PC 16:0_24:6

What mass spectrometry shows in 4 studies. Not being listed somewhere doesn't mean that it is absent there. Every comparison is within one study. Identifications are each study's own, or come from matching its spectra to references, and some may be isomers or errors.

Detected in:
- U2OS cells (Homo sapiens); 1 study
- testis (Mus musculus); 1 study
- heart (Mus musculus); 1 study
- blood plasma (Mus musculus); 1 study

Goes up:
- high-fat diet for 10 weeks vs chow diet, both in adult mice, in blood plasma of male C57BL/6 mice: 1.8× (n=10)

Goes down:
- VLCAD knockout vs wild type, both on high-fat diet and fasted, in hearts of seven-month-old male mice on a high-fat diet, fasted 24 h: 2.3× (n=10)
- Fads2 knockout vs wild type, in testis of 8-10 week old male C57BL/6J mice: 3.3× (n=3)